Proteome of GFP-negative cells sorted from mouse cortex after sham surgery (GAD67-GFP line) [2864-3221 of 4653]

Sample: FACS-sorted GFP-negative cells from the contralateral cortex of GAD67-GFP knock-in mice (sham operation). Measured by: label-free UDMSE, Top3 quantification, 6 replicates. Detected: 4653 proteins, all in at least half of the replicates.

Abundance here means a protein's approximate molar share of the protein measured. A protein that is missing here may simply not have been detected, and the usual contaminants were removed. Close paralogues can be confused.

• Rmdn1, Regulator of microtubule dynamics protein 1; 73 ppm
• Prdx4, Peroxiredoxin-4; 73 ppm
• Nr3c1, Glucocorticoid receptor; 73 ppm
• Creld2, Protein disulfide isomerase Creld2; 73 ppm
• Hfm1, Probable ATP-dependent DNA helicase HFM1; 73 ppm
• Sf3b5, Splicing factor 3B subunit 5; 73 ppm
• Vps11, Vacuolar protein sorting-associated protein 11 homolog; 73 ppm
• Etnppl, Ethanolamine-phosphate phospho-lyase; 73 ppm
• Nfib, Nuclear factor 1 B-type; 73 ppm
• Mroh2b, Maestro heat-like repeat-containing protein family member 2B; 73 ppm
• Tp53bp2, Apoptosis-stimulating of p53 protein 2; 73 ppm
• Naa50, N-alpha-acetyltransferase 50; 73 ppm
• Ephx2, Bifunctional epoxide hydrolase 2; 73 ppm
• Lars1, Leucine--tRNA ligase, cytoplasmic; 73 ppm
• Gnpda1, Glucosamine-6-phosphate deaminase 1; 73 ppm
• Hectd1, E3 ubiquitin-protein ligase HECTD1; 73 ppm
• Tmem278, Transmembrane protein 278; 73 ppm
• Cdc26, Anaphase-promoting complex subunit CDC26; 73 ppm
• Mrto4, mRNA turnover protein 4 homolog; 73 ppm
• Q3UPC7, Uncharacterized protein KIAA0825 homolog; 73 ppm
• Micos13, MICOS complex subunit MIC13; 72 ppm
• Mob4, MOB-like protein phocein; 72 ppm
• Chchd2, Coiled-coil-helix-coiled-coil-helix domain-containing protein 2; 72 ppm
• Klc4, Kinesin light chain 4; 72 ppm
• Nfatc4, Nuclear factor of activated T-cells, cytoplasmic 4; 72 ppm
• Otof, Otoferlin; 72 ppm
• Arl1, ADP-ribosylation factor-like protein 1; 72 ppm
• Fam76b, Protein FAM76B; 72 ppm
• A2m, Alpha-2-macroglobulin-P; 72 ppm
• Gstm3, Glutathione S-transferase Mu 3; 72 ppm
• Usp34, Ubiquitin carboxyl-terminal hydrolase 34; 72 ppm
• Csad, Cysteine sulfinic acid decarboxylase; 72 ppm
• Itgad, Integrin alpha-D; 72 ppm
• Epb41, Protein 4.1; 72 ppm
• Hpcal1, Hippocalcin-like protein 1; 72 ppm
• Atp4a, Potassium-transporting ATPase alpha chain 1; 72 ppm
• Sfr1, Swi5-dependent recombination DNA repair protein 1 homolog; 72 ppm
• Pklr, Pyruvate kinase PKLR; 72 ppm
• Naxd, ATP-dependent (S)-NAD(P)H-hydrate dehydratase; 71 ppm
• Cwc27, Spliceosome-associated protein CWC27 homolog; 71 ppm
• Nsdhl, Sterol-4-alpha-carboxylate 3-dehydrogenase, decarboxylating; 71 ppm
• Dnajb6, DnaJ homolog subfamily B member 6; 71 ppm
• Cntrl, Centriolin; 71 ppm
• Pds5a, Sister chromatid cohesion protein PDS5 homolog A; 71 ppm
• Top2a, DNA topoisomerase 2-alpha; 71 ppm
• Lin7c, Protein lin-7 homolog C; 71 ppm
• Nacc1, Nucleus accumbens-associated protein 1; 71 ppm
• Myt1l, Myelin transcription factor 1-like protein; 71 ppm
• Pxn, Paxillin; 71 ppm
• Cntn2, Contactin-2; 71 ppm
• Hspa4l, Heat shock 70 kDa protein 4L; 71 ppm
• Rps6ka3, Ribosomal protein S6 kinase alpha-3; 71 ppm
• Limch1, LIM and calponin homology domains-containing protein 1; 71 ppm
• Rbm5, RNA-binding protein 5; 71 ppm
• Odf2l, Protein BCAP; 71 ppm
• Mia2, Melanoma inhibitory activity protein 2; 71 ppm
• Lamtor2, Ragulator complex protein LAMTOR2; 71 ppm
• Actn2, Alpha-actinin-2; 71 ppm
• Odad1, Outer dynein arm-docking complex subunit 1; 71 ppm
• Lamtor1, Ragulator complex protein LAMTOR1; 71 ppm
• H1-6, Histone H1t; 71 ppm
• Ampd3, AMP deaminase 3; 70 ppm
• Akr1e2, 1,5-anhydro-D-fructose reductase; 70 ppm
• Mta3, Metastasis-associated protein MTA3; 70 ppm
• Pfdn1, Prefoldin subunit 1; 70 ppm
• Sorbs1, Sorbin and SH3 domain-containing protein 1; 70 ppm
• Ppie, Peptidyl-prolyl cis-trans isomerase E; 70 ppm
• Cmtr1, Cap-specific mRNA (nucleoside-2'-O-)-methyltransferase 1; 70 ppm
• Atxn3, Ataxin-3; 70 ppm
• Abca2, ATP-binding cassette sub-family A member 2; 70 ppm
• Peg3, Paternally-expressed gene 3 protein; 70 ppm
• Cip2a, Protein CIP2A; 70 ppm
• Rps23, Small ribosomal subunit protein uS12; 70 ppm
• Bckdhb, 2-oxoisovalerate dehydrogenase subunit beta, mitochondrial; 70 ppm
• Ankrd44, Serine/threonine-protein phosphatase 6 regulatory ankyrin repeat subunit B; 70 ppm
• Atp13a1, Endoplasmic reticulum transmembrane helix translocase; 70 ppm
• Vta1, Vacuolar protein sorting-associated protein VTA1 homolog; 70 ppm
• Nup58, Nucleoporin p58/p45; 70 ppm
• Acot11, Acyl-coenzyme A thioesterase 11; 70 ppm
• Mrrf, Ribosome-recycling factor, mitochondrial; 70 ppm
• Ergic2, Endoplasmic reticulum-Golgi intermediate compartment protein 2; 70 ppm
• Kdr, Vascular endothelial growth factor receptor 2; 69 ppm
• Rfc1, Replication factor C subunit 1; 69 ppm
• Mogs, Mannosyl-oligosaccharide glucosidase; 69 ppm
• Pnisr, Arginine/serine-rich protein PNISR; 69 ppm
• Abr, Active breakpoint cluster region-related protein; 69 ppm
• Fyn, Tyrosine-protein kinase Fyn; 69 ppm
• Rsrc2, Arginine/serine-rich coiled-coil protein 2; 69 ppm
• Dlg5, Disks large homolog 5; 69 ppm
• Cops6, COP9 signalosome complex subunit 6; 69 ppm
• Bpnt2, Golgi-resident adenosine 3',5'-bisphosphate 3'-phosphatase; 69 ppm
• Kif23, Kinesin-like protein KIF23; 69 ppm
• Rbm20, RNA-binding protein 20; 69 ppm
• Morc3, MORC family CW-type zinc finger protein 3; 69 ppm
• Pogz, Pogo transposable element with ZNF domain; 69 ppm
• Rapgef4, Rap guanine nucleotide exchange factor 4; 69 ppm
• Ncald, Neurocalcin-delta; 69 ppm
• Ddah2, Putative hydrolase DDAH2; 69 ppm
• Exoc6, Exocyst complex component 6; 69 ppm
• Myh3, Myosin-3; 69 ppm
• Rab3a, Ras-related protein Rab-3A; 69 ppm
• Me2, NAD-dependent malic enzyme, mitochondrial; 69 ppm
• Parva, Alpha-parvin; 69 ppm
• Sipa1l1, Signal-induced proliferation-associated 1-like protein 1; 69 ppm
• Gaa, Lysosomal alpha-glucosidase; 69 ppm
• Mrpl12, Large ribosomal subunit protein bL12m; 69 ppm
• Ide, Insulin-degrading enzyme; 68 ppm
• Ciapin1, Anamorsin; 68 ppm
• Arhgef7, Rho guanine nucleotide exchange factor 7; 68 ppm
• Myo16, Unconventional myosin-XVI; 68 ppm
• Tpp2, Tripeptidyl-peptidase 2; 68 ppm
• Ints1, Integrator complex subunit 1; 68 ppm
• Nub1, NEDD8 ultimate buster 1; 68 ppm
• Tax1bp1, Tax1-binding protein 1 homolog; 68 ppm
• Fto, Alpha-ketoglutarate-dependent dioxygenase FTO; 68 ppm
• Abhd6, Monoacylglycerol lipase ABHD6; 68 ppm
• Plxna3, Plexin-A3; 68 ppm
• Ranbp9, Ran-binding protein 9; 68 ppm
• Adprh, ADP-ribosylhydrolase ARH1; 68 ppm
• Q80WR5, UPF0688 protein C1orf174 homolog; 68 ppm
• Nit1, Deaminated glutathione amidase; 68 ppm
• Grsf1, G-rich sequence factor 1; 68 ppm
• Rras2, Ras-related protein R-Ras2; 68 ppm
• Ccdc12, Coiled-coil domain-containing protein 12; 68 ppm
• Fgd2, FYVE, RhoGEF and PH domain-containing protein 2; 68 ppm
• Nova1, RNA-binding protein Nova-1; 68 ppm
• Macrod1, ADP-ribose glycohydrolase MACROD1; 67 ppm
• Camk1, Calcium/calmodulin-dependent protein kinase type 1; 67 ppm
• Acaa1b, 3-ketoacyl-CoA thiolase B, peroxisomal; 67 ppm
• Speg, Striated muscle-specific serine/threonine-protein kinase; 67 ppm
• Exosc9, Exosome complex component RRP45; 67 ppm
• Rilpl1, RILP-like protein 1; 67 ppm
• Mtus2, Microtubule-associated tumor suppressor candidate 2 homolog; 67 ppm
• Bcor, BCL-6 corepressor; 67 ppm
• Nfix, Nuclear factor 1 X-type; 67 ppm
• Pol, LINE-1 retrotransposable element ORF2 protein; 67 ppm
• Spata13, Spermatogenesis-associated protein 13; 67 ppm
• Ddi2, Protein DDI1 homolog 2; 67 ppm
• Stau1, Double-stranded RNA-binding protein Staufen homolog 1; 67 ppm
• Ints3, Integrator complex subunit 3; 67 ppm
• Ticrr, Treslin; 67 ppm
• Rufy3, Protein RUFY3; 67 ppm
• Plekhg3, Pleckstrin homology domain-containing family G member 3; 67 ppm
• Eif4g2, Eukaryotic translation initiation factor 4 gamma 2; 67 ppm
• Polr2c, DNA-directed RNA polymerase II subunit RPB3; 67 ppm
• Paf1, RNA polymerase II-associated factor 1 homolog; 67 ppm
• Tfeb, Transcription factor EB; 67 ppm
• Nlrp4f, NACHT, LRR and PYD domains-containing protein 4F; 67 ppm
• Gnb4, Guanine nucleotide-binding protein subunit beta-4; 67 ppm
• Znfx1, NFX1-type zinc finger-containing protein 1; 67 ppm
• Dnajb4, DnaJ homolog subfamily B member 4; 67 ppm
• Ap1s1, AP-1 complex subunit sigma-1A; 67 ppm
• Tiprl, TIP41-like protein; 67 ppm
• Ccdc90b, Coiled-coil domain-containing protein 90B, mitochondrial; 67 ppm
• Polk, DNA polymerase kappa; 67 ppm
• Ppwd1, Peptidylprolyl isomerase domain and WD repeat-containing protein 1; 66 ppm
• Chil3, Chitinase-like protein 3; 66 ppm
• Gfus, GDP-L-fucose synthase; 66 ppm
• Polr1a, DNA-directed RNA polymerase I subunit RPA1; 66 ppm
• Exoc4, Exocyst complex component 4; 66 ppm
• Rrp1, Ribosomal RNA processing protein 1 homolog A; 66 ppm
• Igf1r, Insulin-like growth factor 1 receptor; 66 ppm
• Gapvd1, GTPase-activating protein and VPS9 domain-containing protein 1; 66 ppm
• Itm2b, Integral membrane protein 2B; 66 ppm
• Frmd7, FERM domain-containing protein 7; 66 ppm
• Topbp1, DNA topoisomerase 2-binding protein 1; 66 ppm
• H2-T23, H-2 class I histocompatibility antigen, D-37 alpha chain; 66 ppm
• Tm9sf4, Transmembrane 9 superfamily member 4; 66 ppm
• Myadm, Myeloid-associated differentiation marker; 66 ppm
• Wdr82, WD repeat-containing protein 82; 66 ppm
• Map4k2, Mitogen-activated protein kinase kinase kinase kinase 2; 66 ppm
• Sh3gl2, Endophilin-A1; 66 ppm
• Rrs1, Ribosome biogenesis regulatory protein homolog; 66 ppm
• Ublcp1, Ubiquitin-like domain-containing CTD phosphatase 1; 66 ppm
• Mical2, [F-actin]-monooxygenase MICAL2; 65 ppm
• Nelfb, Negative elongation factor B; 65 ppm
• Actr10, Actin-related protein 10; 65 ppm
• Exoc1, Exocyst complex component 1; 65 ppm
• Golm1, Golgi membrane protein 1; 65 ppm
• Tenm3, Teneurin-3; 65 ppm
• Clspn, Claspin; 65 ppm
• Adprs, ADP-ribosylhydrolase ARH3; 65 ppm
• Strn3, Striatin-3; 65 ppm
• Mmp16, Matrix metalloproteinase-16; 65 ppm
• Gba1, Lysosomal acid glucosylceramidase; 65 ppm
• Ppp1cb, Serine/threonine-protein phosphatase PP1-beta catalytic subunit; 65 ppm
• Syk, Tyrosine-protein kinase SYK; 65 ppm
• Wdfy1, WD repeat and FYVE domain-containing protein 1; 65 ppm
• Pex19, Peroxisomal biogenesis factor 19; 65 ppm
• Dnttip2, Deoxynucleotidyltransferase terminal-interacting protein 2; 65 ppm
• Ttc14, Tetratricopeptide repeat protein 14; 65 ppm
• Nedd8, Ubiquitin-like protein NEDD8; 65 ppm
• Usf1, Upstream stimulatory factor 1; 65 ppm
• Slc4a3, Anion exchange protein 3; 65 ppm
• Cryab, Alpha-crystallin B chain; 65 ppm
• Slc25a12, Electrogenic aspartate/glutamate antiporter SLC25A12, mitochondrial; 65 ppm
• Zfyve19, Abscission/NoCut checkpoint regulator; 65 ppm
• Nlrx1, NLR family member X1; 65 ppm
• Tamm41, Phosphatidate cytidylyltransferase, mitochondrial; 65 ppm
• Ubl5, Ubiquitin-like protein 5; 65 ppm
• Aimp2, Aminoacyl tRNA synthase complex-interacting multifunctional protein 2; 65 ppm
• Rab23, Ras-related protein Rab-23; 65 ppm
• Tmod3, Tropomodulin-3; 64 ppm
• Usp37, Ubiquitin carboxyl-terminal hydrolase 37; 64 ppm
• Kif14, Kinesin-like protein KIF14; 64 ppm
• Hebp1, Heme-binding protein 1; 64 ppm
• Cd2bp2, CD2 antigen cytoplasmic tail-binding protein 2; 64 ppm
• Fundc2, FUN14 domain-containing protein 2; 64 ppm
• Q91V76, Ester hydrolase C11orf54 homolog; 64 ppm
• Ankfy1, Rabankyrin-5; 64 ppm
• Mib1, E3 ubiquitin-protein ligase MIB1; 64 ppm
• Nosip, Nitric oxide synthase-interacting protein; 64 ppm
• Fabp9, Fatty acid-binding protein 9; 64 ppm
• Eif6, Eukaryotic translation initiation factor 6; 64 ppm
• Stag2, Cohesin subunit SA-2; 64 ppm
• Arhgap35, Rho GTPase-activating protein 35; 64 ppm
• Otog, Otogelin; 64 ppm
• Naip6, Baculoviral IAP repeat-containing protein 1f; 64 ppm
• Paxbp1, PAX3- and PAX7-binding protein 1; 64 ppm
• Tceal3, Transcription elongation factor A protein-like 3; 64 ppm
• Chmp5, Charged multivesicular body protein 5; 64 ppm
• Bcl7c, B-cell CLL/lymphoma 7 protein family member C; 63 ppm
• Src, Proto-oncogene tyrosine-protein kinase Src; 63 ppm
• Polr2h, DNA-directed RNA polymerases I, II, and III subunit RPABC3; 63 ppm
• Ndrg3, Protein NDRG3; 63 ppm
• Brd2, Bromodomain-containing protein 2; 63 ppm
• Psma8, Proteasome subunit alpha type-8; 63 ppm
• Sash3, SAM and SH3 domain-containing protein 3; 63 ppm
• Babam2, BRISC and BRCA1-A complex member 2; 63 ppm
• Ergic1, Endoplasmic reticulum-Golgi intermediate compartment protein 1; 63 ppm
• Washc1, WASH complex subunit 1; 63 ppm
• Wdr37, WD repeat-containing protein 37; 63 ppm
• Cfap58, Cilia- and flagella-associated protein 58; 63 ppm
• Sdad1, Protein SDA1 homolog; 63 ppm
• Ear1, Eosinophil cationic protein 1; 63 ppm
• Zc3h4, Zinc finger CCCH domain-containing protein 4; 63 ppm
• Plxnd1, Plexin-D1; 63 ppm
• Gatad2a, Transcriptional repressor p66 alpha; 63 ppm
• Plcl2, Inactive phospholipase C-like protein 2; 63 ppm
• Atp7a, Copper-transporting ATPase 1; 63 ppm
• Rab2b, Ras-related protein Rab-2B; 63 ppm
• Ythdf1, YTH domain-containing family protein 1; 63 ppm
• Cdc23, Cell division cycle protein 23 homolog; 63 ppm
• Olfml3, Olfactomedin-like protein 3; 63 ppm
• Brcc3, Lys-63-specific deubiquitinase BRCC36; 63 ppm
• Cbr3, Carbonyl reductase [NADPH] 3; 63 ppm
• Metap1, Methionine aminopeptidase 1; 63 ppm
• Eif2a, Eukaryotic translation initiation factor 2A; 63 ppm
• Abca7, ATP-binding cassette sub-family A member 7; 63 ppm
• Bag5, BAG family molecular chaperone regulator 5; 63 ppm
• Glb1, Beta-galactosidase; 63 ppm
• Magohb, Protein mago nashi homolog 2; 63 ppm
• Ngly1, Peptide-N(4)-(N-acetyl-beta-glucosaminyl)asparagine amidase; 63 ppm
• Cul4b, Cullin-4B; 62 ppm
• Stk24, Serine/threonine-protein kinase 24; 62 ppm
• Tmem131, Transmembrane protein 131; 62 ppm
• Dcakd, Dephospho-CoA kinase domain-containing protein; 62 ppm
• Ttll12, Tubulin--tyrosine ligase-like protein 12; 62 ppm
• Cyria, CYFIP-related Rac1 interactor A; 62 ppm
• Jak1, Tyrosine-protein kinase JAK1; 62 ppm
• Jakmip3, Janus kinase and microtubule-interacting protein 3; 62 ppm
• Lamc2, Laminin subunit gamma-2; 62 ppm
• Gap43, Neuromodulin; 62 ppm
• Rab12, Ras-related protein Rab-12; 62 ppm
• Txnrd1, Thioredoxin reductase 1, cytoplasmic; 62 ppm
• Tma16, Translation machinery-associated protein 16; 62 ppm
• Abca5, Cholesterol transporter ABCA5; 62 ppm
• Mon2, Protein MON2 homolog; 62 ppm
• Tnfaip8, Tumor necrosis factor alpha-induced protein 8; 62 ppm
• Galnt1, Polypeptide N-acetylgalactosaminyltransferase 1; 62 ppm
• Bend3, BEN domain-containing protein 3; 62 ppm
• Czib, CXXC motif containing zinc binding protein; 62 ppm
• Daglb, Diacylglycerol lipase-beta; 62 ppm
• Apod, Apolipoprotein D; 62 ppm
• Golm2, Protein GOLM2; 62 ppm
• Mt1, Metallothionein-1; 62 ppm
• Rnf40, E3 ubiquitin-protein ligase BRE1B; 61 ppm
• Tmem30a, Cell cycle control protein 50A; 61 ppm
• Celf2, CUGBP Elav-like family member 2; 61 ppm
• Pcbp3, Poly(rC)-binding protein 3; 61 ppm
• Plod1, Procollagen-lysine,2-oxoglutarate 5-dioxygenase 1; 61 ppm
• Fhl3, Four and a half LIM domains protein 3; 61 ppm
• Efcab6, EF-hand calcium-binding domain-containing protein 6; 61 ppm
• Lsm6, U6 snRNA-associated Sm-like protein LSm6; 61 ppm
• Tdrp, Testis development-related protein; 61 ppm
• Rps6ka2, Ribosomal protein S6 kinase alpha-2; 61 ppm
• Rida, 2-iminobutanoate/2-iminopropanoate deaminase; 61 ppm
• Ppp2r5a, Serine/threonine-protein phosphatase 2A 56 kDa regulatory subunit alpha isoform; 61 ppm
• Naip2, Baculoviral IAP repeat-containing protein 1b; 61 ppm
• Cav2, Caveolin-2; 61 ppm
• Ncor2, Nuclear receptor corepressor 2; 61 ppm
• Kif1c, Kinesin-like protein KIF1C; 61 ppm
• Mettl16, RNA N(6)-adenosine-methyltransferase METTL16; 61 ppm
• Brd3, Bromodomain-containing protein 3; 61 ppm
• H2ac21, Histone H2A type 2-B; 61 ppm
• Cep131, Centrosomal protein of 131 kDa; 60 ppm
• Pde4dip, Myomegalin; 60 ppm
• Chmp2a, Charged multivesicular body protein 2a; 60 ppm
• Hsdl1, Inactive hydroxysteroid dehydrogenase-like protein 1; 60 ppm
• Ppp1r10, Serine/threonine-protein phosphatase 1 regulatory subunit 10; 60 ppm
• Dhx29, ATP-dependent RNA helicase DHX29; 60 ppm
• Slc25a22, Mitochondrial glutamate carrier 1; 60 ppm
• Golga5, Golgin subfamily A member 5; 60 ppm
• Cdc73, Parafibromin; 60 ppm
• Tbc1d4, TBC1 domain family member 4; 60 ppm
• Lamb3, Laminin subunit beta-3; 60 ppm
• Sbf1, Myotubularin-related protein 5; 60 ppm
• Cox5a, Cytochrome c oxidase subunit 5A, mitochondrial; 60 ppm
• Gbp2, Guanylate-binding protein 2; 60 ppm
• Trim25, E3 ubiquitin/ISG15 ligase TRIM25; 60 ppm
• Rims2, Regulating synaptic membrane exocytosis protein 2; 60 ppm
• Edc4, Enhancer of mRNA-decapping protein 4; 60 ppm
• Polr2g, DNA-directed RNA polymerase II subunit RPB7; 60 ppm
• Lss, Lanosterol synthase; 60 ppm
• Ctps2, CTP synthase 2; 60 ppm
• Pafah1b3, Platelet-activating factor acetylhydrolase IB subunit alpha1; 60 ppm
• Xrn1, 5'-3' exoribonuclease 1; 60 ppm
• Sash1, SAM and SH3 domain-containing protein 1; 60 ppm
• Emd, Emerin; 60 ppm
• Kdm3b, Lysine-specific demethylase 3B; 60 ppm
• Sfn, 14-3-3 protein sigma; 59 ppm
• Syap1, Synapse-associated protein 1; 59 ppm
• Sec23ip, SEC23-interacting protein; 59 ppm
• Cpsf4, Cleavage and polyadenylation specificity factor subunit 4; 59 ppm
• Vps26c, Vacuolar protein sorting-associated protein 26C; 59 ppm
• Wapl, Wings apart-like protein homolog; 59 ppm
• Map7d1, MAP7 domain-containing protein 1; 59 ppm
• Rab4a, Ras-related protein Rab-4A; 59 ppm
• Pitpnc1, Cytoplasmic phosphatidylinositol transfer protein 1; 59 ppm
• Sfi1, Protein SFI1 homolog; 59 ppm
• Setx, Probable helicase senataxin; 59 ppm
• Vps33b, Vacuolar protein sorting-associated protein 33B; 59 ppm
• Adam7, Disintegrin and metalloproteinase domain-containing protein 7; 59 ppm
• Tlk1, Serine/threonine-protein kinase tousled-like 1; 59 ppm
• Cad, Multifunctional protein CAD; 59 ppm
• Srp54, Signal recognition particle subunit SRP54; 59 ppm
• Ints4, Integrator complex subunit 4; 59 ppm
• Ubp1, Upstream-binding protein 1; 59 ppm
• Q3TQI7, Splicing factor C9orf78 homolog; 59 ppm
• Jmjd1c, Probable JmjC domain-containing histone demethylation protein 2C; 59 ppm
• Nod1, Nucleotide-binding oligomerization domain-containing protein 1; 59 ppm
• Utp18, U3 small nucleolar RNA-associated protein 18 homolog; 59 ppm
• Cdk12, Cyclin-dependent kinase 12; 59 ppm
• Rps15, Small ribosomal subunit protein uS19; 59 ppm
• Naa25, N-alpha-acetyltransferase 25, NatB auxiliary subunit; 59 ppm
• Psme3ip1, PSME3-interacting protein; 59 ppm
• Clpp, ATP-dependent Clp protease proteolytic subunit, mitochondrial; 59 ppm
• Sp3, Transcription factor Sp3; 59 ppm
• Greb1l, GREB1-like protein; 59 ppm
• Bcl7b, B-cell CLL/lymphoma 7 protein family member B; 58 ppm
• Exosc8, Exosome complex component RRP43; 58 ppm
• Pmpca, Mitochondrial-processing peptidase subunit alpha; 58 ppm
• Napg, Gamma-soluble NSF attachment protein; 58 ppm
• Prpf3, U4/U6 small nuclear ribonucleoprotein Prp3; 58 ppm
• Septin10, Septin-10; 58 ppm
• Map3k15, Mitogen-activated protein kinase kinase kinase 15; 58 ppm
• Glrx, Glutaredoxin-1; 58 ppm
• Cdk5rap2, CDK5 regulatory subunit-associated protein 2; 58 ppm